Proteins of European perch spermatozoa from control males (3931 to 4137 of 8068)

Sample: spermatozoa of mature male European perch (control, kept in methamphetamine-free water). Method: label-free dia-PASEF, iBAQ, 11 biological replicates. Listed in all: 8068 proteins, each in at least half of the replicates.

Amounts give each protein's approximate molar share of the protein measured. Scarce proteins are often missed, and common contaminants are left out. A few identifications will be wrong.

gene	protein name	abundance (ppm)
PFLUV_G00104480	Exocyst complex component 3-like protein	5.1
EPR50_G00083990	Uncharacterized protein	5.1
PFLUV_G00240300	CDK5 regulatory subunit-associated protein 3	5.1
PFLUV_G00031950	Coatomer subunit beta	5.1
PFLUV_G00271280	Doublecortin domain-containing protein	5.1
EPR50_G00125260	WH1 domain-containing protein	5.1
EPR50_G00195920	Vang-like protein	5.1
PFLUV_G00117210	SEC7 domain-containing protein	5.1
PFLUV_G00141570	RabBD domain-containing protein	5
EPR50_G00115970	LIM domain only protein 7	5
EPR50_G00210680	B30.2/SPRY domain-containing protein	5
EPR50_G00092840	Uncharacterized protein	5
PFLUV_G00119760	Immunoglobulin (CD79A) binding protein 1	5
PFLUV_G00096410	FIP-RBD domain-containing protein	5
EPR50_G00017260	SET domain-containing protein	5
EPR50_G00143480	Reverse transcriptase domain-containing protein	5
PFLUV_G00078790	ENTH domain-containing protein	5
EPR50_G00036890	Cortactin-binding protein-2 N-terminal domain-containing protein	5
PFLUV_G00153040	Macoilin	5
PFLUV_G00180980	PH domain-containing protein	5
EPR50_G00052560	Dual specificity protein phosphatase	5
EPR50_G00180550	Pentacotripeptide-repeat region of PRORP domain-containing protein	5
PFLUV_G00010660	General vesicular transport factor p115	5
PFLUV_G00211420	Actin-related protein 10	5
EPR50_G00070510	Uncharacterized protein	5
PFLUV_G00134780	alanine transaminase	5
PFLUV_G00197280	Solute carrier family 12 member 2	5
PFLUV_G00223890	AP-3 complex subunit mu-1	5
EPR50_G00224180	BHLH domain-containing protein	5
PFLUV_G00069490	DNA polymerase kappa	5
PFLUV_G00272920	Protein FAM184A/B N-terminal domain-containing protein	5
PFLUV_G00039790	BHLH domain-containing protein	5
EPR50_G00198230	Prospero domain-containing protein	5
PFLUV_G00023940	Synaptotagmin-like protein 2	5
EPR50_G00205620	ArfGAP with SH3 domain, ankyrin repeat and PH domain 3	5
PFLUV_G00189130	Macro domain-containing protein	5
PFLUV_G00158880	Thyrotropin-releasing hormone receptor	5
EPR50_G00239050	Cortactin-binding protein-2 N-terminal domain-containing protein	5
EPR50_G00160210	J domain-containing protein	5
PFLUV_G00060140	Synaptonemal complex protein 2 Spt16M-like domain-containing protein	5
PFLUV_G00115450	SAM domain-containing protein	5
EIF3A	Eukaryotic translation initiation factor 3 subunit A	5
EPR50_G00040890	LIM zinc-binding domain-containing protein	5
EPR50_G00224580	BHLH domain-containing protein	5
EPR50_G00213070	Peptidase M12B domain-containing protein	5
PFLUV_G00105770	Sterile alpha motif domain-containing protein 9-like	5
EPR50_G00169640	Sushi domain-containing protein	5
PFLUV_G00241650	USP domain-containing protein	5
EPR50_G00110450	SPIN-DOC-like zinc-finger domain-containing protein	5
PFLUV_G00141520	Inactive dipeptidyl peptidase 10-like	5
PFLUV_G00165260	Glucosidase 2 subunit beta	5
PFLUV_G00260190	Exportin-1/Importin-beta-like domain-containing protein	5
PFLUV_G00272320	Peptidase M12B domain-containing protein	5
PFLUV_G00143120	Spondin-like TSP1 domain-containing protein	5
EPR50_G00145680	Sodium/potassium-transporting ATPase subunit alpha	5
EPR50_G00010450	Uncharacterized protein	5
PFLUV_G00174150	AIG1-type G domain-containing protein	5
PFLUV_G00012500	RING-type domain-containing protein	5
PFLUV_G00154520	Neurabin-1	5
PFLUV_G00137090	Uncharacterized protein	5
PFLUV_G00226540	G-protein coupled receptors family 2 profile 2 domain-containing protein	5
EPR50_G00057810	Uncharacterized protein	5
PFLUV_G00269800	Protein kinase domain-containing protein	5
PFLUV_G00173740	DNA topoisomerase	5
PFLUV_G00225070	BTB domain-containing protein	5
PFLUV_G00124050	Uncharacterized protein	5
EPR50_G00142890	CID domain-containing protein	5
EPR50_G00171320	Fructose-1,6-bisphosphatase 1	5
PFLUV_G00254330	Ig-like domain-containing protein	5
PFLUV_G00048890	Calcium-transporting ATPase	4.9
EPR50_G00010470	N-acetyltransferase domain-containing protein	4.9
PFLUV_G00013250	C2H2-type domain-containing protein	4.9
EPR50_G00045070	Calponin-homology (CH) domain-containing protein	4.9
PFLUV_G00254720	Uncharacterized protein	4.9
PFLUV_G00179400	Signal transducer and activator of transcription	4.9
PFLUV_G00114210	Nuclear factor 1	4.9
PFLUV_G00098420	Kinesin motor domain-containing protein	4.9
PFLUV_G00216220	Protein FAM184A/B N-terminal domain-containing protein	4.9
PFLUV_G00243140	Dynamin-binding protein	4.9
EPR50_G00010060	Calpain catalytic domain-containing protein	4.9
PFLUV_G00257650	C2H2-type domain-containing protein	4.9
PFLUV_G00111570	Protein kinase domain-containing protein	4.9
PFLUV_G00034820	protein-lysine 6-oxidase	4.9
EPR50_G00022110	C2H2-type domain-containing protein	4.9
PFLUV_G00193950	PH domain-containing protein	4.9
PFLUV_G00122090	RGS domain-containing protein	4.9
PFLUV_G00095740	Solute carrier family 25 member 44a	4.9
EPR50_G00153530	Uncharacterized protein	4.9
PFLUV_G00201420	Uncharacterized protein	4.9
EPR50_G00060310	LNR domain-containing protein	4.9
EPR50_G00102830	Rab-GAP TBC domain-containing protein	4.9
EPR50_G00244570	Reverse transcriptase zinc-binding domain-containing protein	4.9
EPR50_G00223340	thiamine diphosphokinase	4.9
PFLUV_G00165470	Myb/SANT-like DNA-binding domain-containing protein	4.9
PFLUV_G00085550	CID domain-containing protein	4.9
PFLUV_G00147180	Uncharacterized protein	4.9
EPR50_G00175370	Collagen IV NC1 domain-containing protein	4.9
PFLUV_G00018860	2-phosphoxylose phosphatase 1	4.9
EPR50_G00008900	ZP domain-containing protein	4.9
PFLUV_G00101550	Seipin	4.9
EPR50_G00149990	Integrin beta	4.9
EPR50_G00071550	THAP-type domain-containing protein	4.9
PFLUV_G00206530	AIG1-type G domain-containing protein	4.9
EPR50_G00001830	MAP kinase-activating death domain protein	4.9
PFLUV_G00200530	Hsp90 co-chaperone Cdc37-like 1	4.9
EPR50_G00029420	GHMP kinase N-terminal domain-containing protein	4.9
EPR50_G00075860	Protein kinase domain-containing protein	4.9
PFLUV_G00217630	DH domain-containing protein	4.9
EPR50_G00222590	Laminin N-terminal domain-containing protein	4.9
PFLUV_G00259580	FAM69 protein-kinase domain-containing protein	4.9
PFLUV_G00183680	BTB domain-containing protein	4.9
EPR50_G00064810	Ribosomal protein eL8/eL30/eS12/Gadd45 domain-containing protein	4.9
PFLUV_G00003950	C2H2 AKAP95-type domain-containing protein	4.9
PFLUV_G00154260	Raftlin	4.9
PFLUV_G00131960	RGS domain-containing protein	4.9
PFLUV_G00093650	VWFA domain-containing protein	4.9
EPR50_G00082700	KIND domain-containing protein	4.9
EPR50_G00030400	SUMO-activating enzyme subunit 1	4.9
EPR50_G00075130	DUF3715 domain-containing protein	4.9
EPR50_G00197040	PH domain-containing protein	4.9
EPR50_G00178790	SH3 domain-containing protein	4.9
EPR50_G00207150	Mitochondrial 2-oxodicarboxylate carrier	4.9
PFLUV_G00255260	CUB domain-containing protein	4.9
PFLUV_G00112980	Protein zyg-11 homolog	4.9
PFLUV_G00007330	Myosin motor domain-containing protein	4.9
PFLUV_G00195870	WSC domain-containing protein	4.9
EPR50_G00127960	C2 domain-containing protein	4.9
EPR50_G00167800	Calponin-homology (CH) domain-containing protein	4.9
PFLUV_G00095790	CRAL-TRIO domain-containing protein	4.9
PFLUV_G00154720	Biotinidase	4.9
PFLUV_G00020160	VASt domain-containing protein	4.9
PFLUV_G00071750	SWIM-type domain-containing protein	4.9
PFLUV_G00258340	folate gamma-glutamyl hydrolase	4.9
EPR50_G00149580	Sestrin 2	4.9
EPR50_G00203150	C-1-tetrahydrofolate synthase, cytoplasmic	4.9
EPR50_G00233420	GAR domain-containing protein	4.9
PFLUV_G00154210	Uncharacterized protein	4.9
EPR50_G00020230	C-type lectin domain-containing protein	4.8
EPR50_G00027630	Uncharacterized protein	4.8
EPR50_G00134540	interstitial collagenase	4.8
PFLUV_G00239780	Formin-like protein 1	4.8
EPR50_G00108840	5-phosphohydroxy-L-lysine phospho-lyase	4.8
EPR50_G00200000	Menin	4.8
EPR50_G00051210	TGF-beta family profile domain-containing protein	4.8
PFLUV_G00094520	Deformed epidermal autoregulatory factor 1 homolog	4.8
EPR50_G00004840	E3 ubiquitin-protein ligase	4.8
EPR50_G00231050	Ig-like domain-containing protein	4.8
PFLUV_G00233500	Ig-like domain-containing protein	4.8
EPR50_G00091860	Cadherin domain-containing protein	4.8
PFLUV_G00064500	Uncharacterized protein	4.8
PFLUV_G00071520	RING-type E3 ubiquitin transferase	4.8
PFLUV_G00238010	Uncharacterized protein	4.8
EPR50_G00165600	RNA helicase	4.8
PFLUV_G00151280	Collagen alpha-1(XXVIII) chain	4.8
EPR50_G00210200	SUN domain-containing protein	4.8
EPR50_G00110330	Cilia-and flagella-associated protein 96	4.8
EPR50_G00065010	Uncharacterized protein	4.8
EPR50_G00140340	Protein FAM53C	4.8
PFLUV_G00019450	Uncharacterized protein	4.8
EPR50_G00051050	26S proteasome non-ATPase regulatory subunit 9	4.8
PFLUV_G00198020	Threonine synthase-like 2	4.8
PFLUV_G00004880	C2H2-type domain-containing protein	4.8
EPR50_G00076480	Ubiquitin-like protease family profile domain-containing protein	4.8
PFLUV_G00271300	NAD-dependent epimerase/dehydratase domain-containing protein	4.8
PFLUV_G00018550	Large neutral amino acids transporter small subunit 4	4.8
EPR50_G00043770	Myosin motor domain-containing protein	4.8
EPR50_G00059220	Exonuclease domain-containing protein	4.8
EPR50_G00236580	Hemopexin	4.8
PFLUV_G00084990	PIPK domain-containing protein	4.8
PFLUV_G00067490	Uncharacterized protein	4.8
PFLUV_G00242020	Peptidase M12B domain-containing protein	4.8
PFLUV_G00101450	Haloacid dehalogenase-like hydrolase domain-containing 5	4.8
EPR50_G00138110	BTB domain-containing protein	4.8
PFLUV_G00105310	CARD domain-containing protein	4.8
PFLUV_G00159940	C2H2-type domain-containing protein	4.8
PFLUV_G00142040	Mitochondrial chaperone BCS1	4.8
PFLUV_G00235020	Coiled-coil domain-containing protein 28B	4.8
EPR50_G00071980	Protein kinase domain-containing protein	4.8
PFLUV_G00197710	MBD domain-containing protein	4.8
PFLUV_G00226440	Leucine-rich repeat-containing protein 27	4.8
EPR50_G00188100	Potassium channel domain-containing protein	4.8
PFLUV_G00184950	Uncharacterized protein	4.8
PFLUV_G00218280	CEP170 C-terminal domain-containing protein	4.8
EPR50_G00058200	Anaphylatoxin-like domain-containing protein	4.8
EPR50_G00218550	SAM domain-containing protein	4.8
PFLUV_G00153210	Polymerase nucleotidyl transferase domain-containing protein	4.8
EPR50_G00140370	RRM domain-containing protein	4.8
EPR50_G00209570	D-aminoacyl-tRNA deacylase	4.8
EPR50_G00212950	Ancestral coatomer element 1 Sec16/Sec31 domain-containing protein	4.8
PFLUV_G00237670	Striatin N-terminal domain-containing protein	4.8
PFLUV_G00228670	BTB domain-containing protein	4.8
PFLUV_G00152730	CIDE-N domain-containing protein	4.8
PFLUV_G00215790	LRRCT domain-containing protein	4.8
PFLUV_G00224990	Kinesin motor domain-containing protein	4.8
PFLUV_G00234820	Zinc finger and BTB domain-containing protein 18.2	4.8
EPR50_G00167230	GPI ethanolamine phosphate transferase 3	4.8
EPR50_G00146640	Btz domain-containing protein	4.8
PFLUV_G00053860	FH2 domain-containing protein	4.8
EPR50_G00115120	RING-type domain-containing protein	4.8
EPR50_G00119070	VWFA domain-containing protein	4.8
PFLUV_G00005030	Cytosolic purine 5-nucleotidase	4.8
PFLUV_G00201220	Calponin-homology (CH) domain-containing protein	4.8
PFLUV_G00147130	Interphotoreceptor matrix proteoglycan 2	4.8
EPR50_G00124190	Integrase catalytic domain-containing protein	4.8
EPR50_G00060970	J domain-containing protein	4.7
EPR50_G00210180	Fibronectin type-III domain-containing protein	4.7
EPR50_G00228120	[histone H3]-lysine(4) N-methyltransferase	4.7